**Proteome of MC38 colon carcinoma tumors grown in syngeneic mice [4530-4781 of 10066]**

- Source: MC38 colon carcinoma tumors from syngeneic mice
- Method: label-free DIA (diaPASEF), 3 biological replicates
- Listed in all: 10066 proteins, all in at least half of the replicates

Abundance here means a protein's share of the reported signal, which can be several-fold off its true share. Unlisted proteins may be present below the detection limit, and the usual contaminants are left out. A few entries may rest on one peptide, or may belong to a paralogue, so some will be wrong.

| rank | gene | protein id | protein | amount (ppm) |
| --- | --- | --- | --- | --- |
| 4530 | Lrrc8d | Q8BGR2 | Volume-regulated anion channel subunit LRRC8D | 19 |
| 4531 | Mtmr12 | Q80TA6 | Myotubularin-related protein 12 | 19 |
| 4532 | Tbc1d10a | P58802 | TBC1 domain family member 10A | 19 |
| 4533 | Mindy3 | Q9CV28 | Ubiquitin carboxyl-terminal hydrolase MINDY-3 | 19 |
| 4534 | Bicd2 | Q921C5 | Protein bicaudal D homolog 2 | 19 |
| 4535 | Tmem19 | Q91W52 | Transmembrane protein 19 | 19 |
| 4536 | Flad1 | Q8R123 | FAD synthase | 19 |
| 4537 | Nkrf | Q8BY02 | NF-kappa-B-repressing factor | 19 |
| 4538 | Arhgap5 | P97393 | Rho GTPase-activating protein 5 | 19 |
| 4539 | Icam2 | P35330 | Intercellular adhesion molecule 2 | 19 |
| 4540 | Ncbp3 | Q8BZR9 | Nuclear cap-binding protein subunit 3 | 19 |
| 4541 | Pole | Q9WVF7 | DNA polymerase epsilon catalytic subunit A | 19 |
| 4542 | Slc25a46 | Q9CQS4 | Mitochondrial outer membrane protein SLC25A46 | 19 |
| 4543 | Slc37a2 | Q9WU81 | Glucose-6-phosphate exchanger SLC37A2 | 19 |
| 4544 | Peak1 | Q69Z38 | Inactive tyrosine-protein kinase PEAK1 | 19 |
| 4545 | Dnajc19 | Q9CQV7 | Mitochondrial import inner membrane translocase subunit TIM14 | 19 |
| 4546 | Eef1akmt1 | Q9CY45 | EEF1A lysine methyltransferase 1 | 19 |
| 4547 | Plekha1 | Q8BUL6 | Pleckstrin homology domain-containing family A member 1 | 19 |
| 4548 | Pard3 | Q99NH2 | Partitioning defective 3 homolog | 19 |
| 4549 | Card19 | Q9D1I2 | Caspase recruitment domain-containing protein 19 | 19 |
| 4550 | Mpp2 | Q9WV34 | MAGUK p55 subfamily member 2 | 19 |
| 4551 | Haus5 | Q9D786 | HAUS augmin-like complex subunit 5 | 19 |
| 4552 | Adamtsl4 | Q80T21 | ADAMTS-like protein 4 | 19 |
| 4553 | Ift25 | Q9D6H2 | Intraflagellar transport protein 25 homolog | 19 |
| 4554 | Gadd45gip1 | Q9CR59 | Large ribosomal subunit protein mL64 | 19 |
| 4555 | Ints3 | Q7TPD0 | Integrator complex subunit 3 | 19 |
| 4556 | Smg1 | Q8BKX6 | Serine/threonine-protein kinase SMG1 | 19 |
| 4557 | Sumo3 | Q9Z172 | Small ubiquitin-related modifier 3 | 19 |
| 4558 | Ints7 | Q7TQK1 | Integrator complex subunit 7 | 18 |
| 4559 | Cd1d1 | P11609 | Antigen-presenting glycoprotein CD1d1 | 18 |
| 4560 | Ube2g1 | P62254 | Ubiquitin-conjugating enzyme E2 G1 | 18 |
| 4561 | Ccdc90b | Q8C3X2 | Coiled-coil domain-containing protein 90B, mitochondrial | 18 |
| 4562 | Asap1 | Q9QWY8 | Arf-GAP with SH3 domain, ANK repeat and PH domain-containing protein 1 | 18 |
| 4563 | Nsun4 | Q9CZ57 | 5-cytosine rRNA methyltransferase NSUN4 | 18 |
| 4564 | Akap13 | E9Q394 | A-kinase anchor protein 13 | 18 |
| 4565 | Smpd2 | O70572 | Sphingomyelin phosphodiesterase 2 | 18 |
| 4566 | Cox7a2l | Q61387 | Cytochrome c oxidase subunit 7A2-like, mitochondrial | 18 |
| 4567 | Dym | Q8CHY3 | Dymeclin | 18 |
| 4568 | Junb | P09450 | Transcription factor JunB | 18 |
| 4569 | Polr1g | Q76KJ5 | DNA-directed RNA polymerase I subunit RPA34 | 18 |
| 4570 | Surf2 | P09926 | Surfeit locus protein 2 | 18 |
| 4571 | Cxcl10 | P17515 | C-X-C motif chemokine 10 | 18 |
| 4572 | Lrmda | Q9D9B4 | Leucine-rich melanocyte differentiation-associated protein | 18 |
| 4573 | Kdelr3 | Q8R1L4 | ER lumen protein-retaining receptor 3 | 18 |
| 4574 | Slc11a2 | P49282 | Natural resistance-associated macrophage protein 2 | 18 |
| 4575 | Dcaf1 | Q80TR8 | DDB1- and CUL4-associated factor 1 | 18 |
| 4576 | Cyp2d11 | P24457 | Cytochrome P450 2D11 | 18 |
| 4577 | Atp13a3 | Q5XF89 | Polyamine-transporting ATPase 13A3 | 18 |
| 4578 | Qrsl1 | Q9CZN8 | Glutamyl-tRNA(Gln) amidotransferase subunit A, mitochondrial | 18 |
| 4579 | Scaf4 | Q7TSH6 | SR-related and CTD-associated factor 4 | 18 |
| 4580 | Rbmx2 | Q8R0F5 | RNA-binding motif protein, X-linked 2 | 18 |
| 4581 | Tns1 | E9Q0S6 | Tensin-1 | 18 |
| 4582 | Srek1 | Q8BZX4 | Splicing regulatory glutamine/lysine-rich protein 1 | 18 |
| 4583 | Itih3 | Q61704 | Inter-alpha-trypsin inhibitor heavy chain H3 | 18 |
| 4584 | Tprg1l | Q9DBS2 | Tumor protein p63-regulated gene 1-like protein | 18 |
| 4585 | Tnks1bp1 | P58871 | 182 kDa tankyrase-1-binding protein | 18 |
| 4586 | Ltf | P08071 | Lactotransferrin | 18 |
| 4587 | Ldlrad3 | A2AR95 | Low-density lipoprotein receptor class A domain-containing protein 3 | 18 |
| 4588 | Prkx | Q922R0 | cAMP-dependent protein kinase catalytic subunit PRKX | 18 |
| 4589 | Nbn | Q9R207 | Nibrin | 18 |
| 4590 | Csnk1g3 | Q8C4X2 | Casein kinase I isoform gamma-3 | 18 |
| 4591 | Itga1 | Q3V3R4 | Integrin alpha-1 | 18 |
| 4592 | Tmem9 | Q9CR23 | Proton-transporting V-type ATPase complex assembly regulator TMEM9 | 18 |
| 4593 | Arhgef15 | Q5FWH6 | Rho guanine nucleotide exchange factor 15 | 18 |
| 4594 | Upp2 | Q8CGR7 | Uridine phosphorylase 2 | 18 |
| 4595 | Ggct | Q9D7X8 | Gamma-glutamylcyclotransferase | 18 |
| 4596 | Zswim8 | Q3UHH1 | Zinc finger SWIM domain-containing protein 8 | 18 |
| 4597 | Bag5 | Q8CI32 | BAG family molecular chaperone regulator 5 | 18 |
| 4598 | Churc1 | Q6DG52 | Protein Churchill | 18 |
| 4599 | Tm2d3 | Q8BJ83 | TM2 domain-containing protein 3 | 18 |
| 4600 | Vps53 | Q8CCB4 | Vacuolar protein sorting-associated protein 53 homolog | 18 |
| 4601 | Pafah2 | Q8VDG7 | Platelet-activating factor acetylhydrolase 2, cytoplasmic | 18 |
| 4602 | Commd9 | Q8K2Q0 | COMM domain-containing protein 9 | 18 |
| 4603 | Kiaa0319l | Q8K135 | Dyslexia-associated protein KIAA0319-like protein | 18 |
| 4604 | Ndfip1 | Q8R0W6 | NEDD4 family-interacting protein 1 | 18 |
| 4605 | Nop9 | Q8BMC4 | Nucleolar protein 9 | 18 |
| 4606 | Mrps12 | O35680 | Small ribosomal subunit protein uS12m | 18 |
| 4607 | Inpp5k | Q8C5L6 | Inositol polyphosphate 5-phosphatase K | 18 |
| 4608 | Itfg1 | Q99KW9 | T-cell immunomodulatory protein | 18 |
| 4609 | Psenen | Q9CQR7 | Gamma-secretase subunit PEN-2 | 18 |
| 4610 | Bckdk | O55028 | Branched-chain alpha-ketoacid dehydrogenase kinase | 18 |
| 4611 | Chst14 | Q80V53 | Carbohydrate sulfotransferase 14 | 18 |
| 4612 | Usp40 | Q8BWR4 | Ubiquitin carboxyl-terminal hydrolase 40 | 18 |
| 4613 | Gtf3c5 | Q8R2T8 | General transcription factor 3C polypeptide 5 | 18 |
| 4614 | Xpo6 | Q924Z6 | Exportin-6 | 18 |
| 4615 | Pop7 | Q9DCH2 | Ribonuclease P protein subunit p20 | 18 |
| 4616 | Rab3il1 | Q8VDV3 | Guanine nucleotide exchange factor for Rab-3A | 18 |
| 4617 | Ciao3 | Q7TMW6 | Cytosolic iron-sulfur assembly component 3 | 18 |
| 4618 | Man2a2 | Q8BRK9 | Alpha-mannosidase 2x | 18 |
| 4619 | Wiz | O88286 | Protein Wiz | 18 |
| 4620 | Fbxl20 | Q9CZV8 | F-box/LRR-repeat protein 20 | 18 |
| 4621 | Tlr7 | P58681 | Toll-like receptor 7 | 18 |
| 4622 | Slc66a3 | Q8C6U2 | Solute carrier family 66 member 3 | 18 |
| 4623 | Suds3 | Q8BR65 | Sin3 histone deacetylase corepressor complex component SDS3 | 18 |
| 4624 | Tpst1 | O70281 | Protein-tyrosine sulfotransferase 1 | 18 |
| 4625 | Paox | Q8C0L6 | Peroxisomal N(1)-acetyl-spermine/spermidine oxidase | 18 |
| 4626 | Dgke | Q9R1C6 | Diacylglycerol kinase epsilon | 18 |
| 4627 | Rps6ka1 | P18653 | Ribosomal protein S6 kinase alpha-1 | 18 |
| 4628 | Rufy3 | Q9D394 | Protein RUFY3 | 18 |
| 4629 | Znf598 | Q80YR4 | E3 ubiquitin-protein ligase ZNF598 | 18 |
| 4630 | Lrch4 | Q921G6 | Leucine-rich repeat and calponin homology domain-containing protein 4 | 18 |
| 4631 | Psmf1 | Q8BHL8 | Proteasome inhibitor PI31 subunit | 18 |
| 4632 | Zwilch | Q8R060 | Protein zwilch homolog | 18 |
| 4633 | Bnip3 | O55003 | BCL2/adenovirus E1B 19 kDa protein-interacting protein 3 | 18 |
| 4634 | Bet1l | O35153 | BET1-like protein | 18 |
| 4635 | Lpcat4 | Q6NVG1 | Lysophospholipid acyltransferase LPCAT4 | 18 |
| 4636 | Chil3 | O35744 | Chitinase-like protein 3 | 18 |
| 4637 | Q8C0X8 | Q8C0X8 | Sperm motility kinase X | 18 |
| 4638 | Uckl1 | Q91YL3 | Uridine-cytidine kinase-like 1 | 18 |
| 4639 | Fam234a | Q8C0Z1 | Protein FAM234A | 18 |
| 4640 | Mpi | Q924M7 | Mannose-6-phosphate isomerase | 18 |
| 4641 | Arhgap45 | Q3TBD2 | Rho GTPase-activating protein 45 | 18 |
| 4642 | Rsrp1 | Q3UC65 | Arginine/serine-rich protein 1 | 18 |
| 4643 | Gins4 | Q99LZ3 | DNA replication complex GINS protein SLD5 | 18 |
| 4644 | Ints6 | Q6PCM2 | Integrator complex subunit 6 | 18 |
| 4645 | Ogfr | Q99PG2 | Opioid growth factor receptor | 18 |
| 4646 | Dmac2l | Q9CRA7 | ATP synthase subunit s, mitochondrial | 18 |
| 4647 | Nsmce3 | Q9CPR8 | Non-structural maintenance of chromosomes element 3 homolog | 18 |
| 4648 | Rfc1 | P35601 | Replication factor C subunit 1 | 18 |
| 4649 | Ypel5 | P62700 | Protein yippee-like 5 | 18 |
| 4650 | Fmo5 | P97872 | Flavin-containing monooxygenase 5 | 18 |
| 4651 | Faim | Q9WUD8 | Fas apoptotic inhibitory molecule 1 | 18 |
| 4652 | Arhgap25 | Q8BYW1 | Rho GTPase-activating protein 25 | 18 |
| 4653 | Itch | Q8C863 | E3 ubiquitin-protein ligase Itchy | 18 |
| 4654 | Tmem120a | Q8C1E7 | Transmembrane protein 120A | 18 |
| 4655 | Igsf8 | Q8R366 | Immunoglobulin superfamily member 8 | 18 |
| 4656 | Ipo13 | Q8K0C1 | Importin-13 | 18 |
| 4657 | Tmem177 | Q8BPE4 | Transmembrane protein 177 | 18 |
| 4658 | Orc4 | O88708 | Origin recognition complex subunit 4 | 18 |
| 4659 | Gpr108 | Q91WD0 | Protein GPR108 | 18 |
| 4660 | Sec16a | E9QAT4 | Protein transport protein Sec16A | 18 |
| 4661 | Kat7 | Q5SVQ0 | Histone acetyltransferase KAT7 | 18 |
| 4662 | Gcc1 | Q9D4H2 | GRIP and coiled-coil domain-containing protein 1 | 18 |
| 4663 | Them6 | Q80ZW2 | Protein THEM6 | 18 |
| 4664 | Hdac3 | O88895 | Histone deacetylase 3 | 18 |
| 4665 | F11r | O88792 | Junctional adhesion molecule A | 18 |
| 4666 | Mcfd2 | Q8K5B2 | Multiple coagulation factor deficiency protein 2 homolog | 18 |
| 4667 | Rab13 | Q9DD03 | Ras-related protein Rab-13 | 18 |
| 4668 | Trappc9 | Q3U0M1 | Trafficking protein particle complex subunit 9 | 18 |
| 4669 | Lamb3 | Q61087 | Laminin subunit beta-3 | 18 |
| 4670 | Trim33 | Q99PP7 | E3 ubiquitin-protein ligase TRIM33 | 18 |
| 4671 | Mib1 | Q80SY4 | E3 ubiquitin-protein ligase MIB1 | 18 |
| 4672 | Opa3 | Q505D7 | Optic atrophy 3 protein homolog | 17 |
| 4673 | Mrpl42 | Q9CPV3 | Large ribosomal subunit protein mL42 | 17 |
| 4674 | Slc35a1 | Q61420 | CMP-sialic acid transporter | 17 |
| 4675 | Dclk1 | Q9JLM8 | Serine/threonine-protein kinase DCLK1 | 17 |
| 4676 | Cd274 | Q9EP73 | Programmed cell death 1 ligand 1 | 17 |
| 4677 | Terf2 | O35144 | Telomeric repeat-binding factor 2 | 17 |
| 4678 | Exoc5 | Q3TPX4 | Exocyst complex component 5 | 17 |
| 4679 | Tlr9 | Q9EQU3 | Toll-like receptor 9 | 17 |
| 4680 | Phf14 | Q9D4H9 | PHD finger protein 14 | 17 |
| 4681 | Galnt12 | Q8BGT9 | Polypeptide N-acetylgalactosaminyltransferase 12 | 17 |
| 4682 | Arid1a | A2BH40 | AT-rich interactive domain-containing protein 1A | 17 |
| 4683 | Clu | Q06890 | Clusterin | 17 |
| 4684 | Taf2 | Q8C176 | Transcription initiation factor TFIID subunit 2 | 17 |
| 4685 | Lrrc7 | Q80TE7 | Leucine-rich repeat-containing protein 7 | 17 |
| 4686 | Ints8 | Q80V86 | Integrator complex subunit 8 | 17 |
| 4687 | Prr11 | Q8BHE0 | Proline-rich protein 11 | 17 |
| 4688 | Ntan1 | Q64311 | Protein N-terminal asparagine amidohydrolase | 17 |
| 4689 | Gpatch11 | Q3UFS4 | G patch domain-containing protein 11 | 17 |
| 4690 | Fam76b | Q80XP8 | Protein FAM76B | 17 |
| 4691 | Mme | Q61391 | Neprilysin | 17 |
| 4692 | Coq6 | Q8R1S0 | Ubiquinone biosynthesis monooxygenase COQ6, mitochondrial | 17 |
| 4693 | Srd5a3 | Q9WUP4 | Polyprenal reductase | 17 |
| 4694 | Cdh4 | P39038 | Cadherin-4 | 17 |
| 4695 | Ccnh | Q61458 | Cyclin-H | 17 |
| 4696 | E2f4 | Q8R0K9 | Transcription factor E2F4 | 17 |
| 4697 | Mrpl54 | Q9CPW3 | Large ribosomal subunit protein mL54 | 17 |
| 4698 | Vwa1 | Q8R2Z5 | von Willebrand factor A domain-containing protein 1 | 17 |
| 4699 | Srgap1 | Q91Z69 | SLIT-ROBO Rho GTPase-activating protein 1 | 17 |
| 4700 | Kgd4 | Q9CQX8 | Alpha-ketoglutarate dehydrogenase component 4 | 17 |
| 4701 | Engase | Q8BX80 | Cytosolic endo-beta-N-acetylglucosaminidase | 17 |
| 4702 | Ttf2 | Q5NC05 | Transcription termination factor 2 | 17 |
| 4703 | Msrb3 | Q8BU85 | Methionine-R-sulfoxide reductase B3, mitochondrial | 17 |
| 4704 | Ripk3 | Q9QZL0 | Receptor-interacting serine/threonine-protein kinase 3 | 17 |
| 4705 | Rrp36 | Q3UFY0 | Ribosomal RNA processing protein 36 homolog | 17 |
| 4706 | Rabgap1l | A6H6A9 | Rab GTPase-activating protein 1-like | 17 |
| 4707 | Mical1 | Q8VDP3 | [F-actin]-monooxygenase MICAL1 | 17 |
| 4708 | Socs7 | Q8VHQ2 | Suppressor of cytokine signaling 7 | 17 |
| 4709 | Tmem41a | Q9D8U2 | Transmembrane protein 41A | 17 |
| 4710 | Med23 | Q80YQ2 | Mediator of RNA polymerase II transcription subunit 23 | 17 |
| 4711 | Plpp2 | Q9DAX2 | Phospholipid phosphatase 2 | 17 |
| 4712 | Hps6 | Q8BLY7 | BLOC-2 complex member HPS6 | 17 |
| 4713 | Dpcd | Q8BPA8 | Protein DPCD | 17 |
| 4714 | Apobr | Q8VBT6 | Apolipoprotein B receptor | 17 |
| 4715 | Cant1 | Q8VCF1 | Soluble calcium-activated nucleotidase 1 | 17 |
| 4716 | Cpped1 | Q8BFS6 | Serine/threonine-protein phosphatase CPPED1 | 17 |
| 4717 | Ctdsp1 | P58466 | Carboxy-terminal domain RNA polymerase II polypeptide A small phosphatase 1 | 17 |
| 4718 | Slc30a6 | Q8BJM5 | Zinc transporter 6 | 17 |
| 4719 | Mtfr1l | Q9CWE0 | Mitochondrial fission regulator 1-like | 17 |
| 4720 | Tut1 | Q8R3F9 | Speckle targeted PIP5K1A-regulated poly(A) polymerase | 17 |
| 4721 | Tbck | Q8BM85 | TBC domain-containing protein kinase-like protein | 17 |
| 4722 | Ntpcr | Q9CQA9 | Cancer-related nucleoside-triphosphatase homolog | 17 |
| 4723 | Tom1l2 | Q5SRX1 | TOM1-like protein 2 | 17 |
| 4724 | Fbln1 | Q08879 | Fibulin-1 | 17 |
| 4725 | Agap1 | Q8BXK8 | Arf-GAP with GTPase, ANK repeat and PH domain-containing protein 1 | 17 |
| 4726 | Fpgs | P48760 | Folylpolyglutamate synthase, mitochondrial | 17 |
| 4727 | Rgp1 | Q8BHT7 | RAB6A-GEF complex partner protein 2 | 17 |
| 4728 | Sorcs2 | Q9EPR5 | VPS10 domain-containing receptor SorCS2 | 17 |
| 4729 | Dnajc1 | Q61712 | DnaJ homolog subfamily C member 1 | 17 |
| 4730 | Arl6ip6 | Q8BH07 | ADP-ribosylation factor-like protein 6-interacting protein 6 | 17 |
| 4731 | Mapk9 | Q9WTU6 | Mitogen-activated protein kinase 9 | 17 |
| 4732 | Polr1e | Q8K202 | DNA-directed RNA polymerase I subunit RPA49 | 17 |
| 4733 | Avl9 | Q80U56 | Late secretory pathway protein AVL9 homolog | 17 |
| 4734 | Arhgap29 | Q8CGF1 | Rho GTPase-activating protein 29 | 17 |
| 4735 | Pltp | P55065 | Phospholipid transfer protein | 17 |
| 4736 | Cep170 | Q6A065 | Centrosomal protein of 170 kDa | 17 |
| 4737 | Setx | A2AKX3 | Probable helicase senataxin | 17 |
| 4738 | Exoc6b | A6H5Z3 | Exocyst complex component 6B | 17 |
| 4739 | Palld | Q9ET54 | Palladin | 17 |
| 4740 | Lhfpl6 | Q8BM86 | LHFPL tetraspan subfamily member 6 protein | 17 |
| 4741 | Tbcc | Q8VCN9 | Tubulin-specific chaperone C | 17 |
| 4742 | Rab11fip5 | Q8R361 | Rab11 family-interacting protein 5 | 17 |
| 4743 | Riok2 | Q9CQS5 | Serine/threonine-protein kinase RIO2 | 17 |
| 4744 | Chrac1 | Q9JKP8 | Chromatin accessibility complex protein 1 | 17 |
| 4745 | Slc9a9 | Q8BZ00 | Sodium/hydrogen exchanger 9 | 17 |
| 4746 | Tnfaip8l2 | Q9D8Y7 | Tumor necrosis factor alpha-induced protein 8-like protein 2 | 17 |
| 4747 | B4galnt1 | Q09200 | Beta-1,4 N-acetylgalactosaminyltransferase 1 | 17 |
| 4748 | Rdh14 | Q9ERI6 | Retinol dehydrogenase 14 | 17 |
| 4749 | Vezt | Q3ZK22 | Vezatin | 17 |
| 4750 | Wdr81 | Q5ND34 | WD repeat-containing protein 81 | 17 |
| 4751 | Nrp1 | P97333 | Neuropilin-1 | 17 |
| 4752 | Tor4a | Q8BH02 | Torsin-4A | 17 |
| 4753 | Cdk9 | Q99J95 | Cyclin-dependent kinase 9 | 17 |
| 4754 | Nol8 | Q3UHX0 | Nucleolar protein 8 | 17 |
| 4755 | Helb | Q6NVF4 | DNA helicase B | 17 |
| 4756 | Znhit3 | Q9CQK1 | Zinc finger HIT domain-containing protein 3 | 17 |
| 4757 | Cldnd1 | Q9CQX5 | Claudin domain-containing protein 1 | 17 |
| 4758 | Mthfs | Q9D110 | 5-formyltetrahydrofolate cyclo-ligase | 17 |
| 4759 | Wdtc1 | Q80ZK9 | WD and tetratricopeptide repeats protein 1 | 17 |
| 4760 | Slc38a7 | Q8BWH0 | Sodium-coupled neutral amino acid transporter 7 | 17 |
| 4761 | Pdcd2l | Q8C5N5 | Programmed cell death protein 2-like | 17 |
| 4762 | Fam111a | Q9D2L9 | Serine protease FAM111A | 17 |
| 4763 | Entpd6 | Q3U0P5 | Ectonucleoside triphosphate diphosphohydrolase 6 | 17 |
| 4764 | Eml3 | Q8VC03 | Echinoderm microtubule-associated protein-like 3 | 17 |
| 4765 | Polr3f | Q921X6 | DNA-directed RNA polymerase III subunit RPC6 | 17 |
| 4766 | Cd209b | Q8CJ91 | CD209 antigen-like protein B | 17 |
| 4767 | Ppfia3 | P60469 | Liprin-alpha-3 | 17 |
| 4768 | Coq5 | Q9CXI0 | 2-methoxy-6-polyprenyl-1,4-benzoquinol methylase, mitochondrial | 17 |
| 4769 | Abca1 | P41233 | Phospholipid-transporting ATPase ABCA1 | 17 |
| 4770 | Golm1 | Q91XA2 | Golgi membrane protein 1 | 17 |
| 4771 | Ralbp1 | Q62172 | RalA-binding protein 1 | 17 |
| 4772 | Tspan14 | Q8QZY6 | Tetraspanin-14 | 17 |
| 4773 | Tmem101 | Q91VP7 | Transmembrane protein 101 | 17 |
| 4774 | Trim12a | Q99PQ1 | Tripartite motif-containing protein 12A | 17 |
| 4775 | Surf1 | P09925 | Surfeit locus protein 1 | 17 |
| 4776 | Dag1 | Q62165 | Dystroglycan 1 | 17 |
| 4777 | Ly6c1 | P0CW02 | Lymphocyte antigen 6C1 | 17 |
| 4778 | Ivns1abp | Q920Q8 | Influenza virus NS1A-binding protein homolog | 17 |
| 4779 | Pxn | Q8VI36 | Paxillin | 17 |
| 4780 | Rbm27 | Q5SFM8 | RNA-binding protein 27 | 17 |
| 4781 | Tmem259 | Q8CIV2 | Membralin | 17 |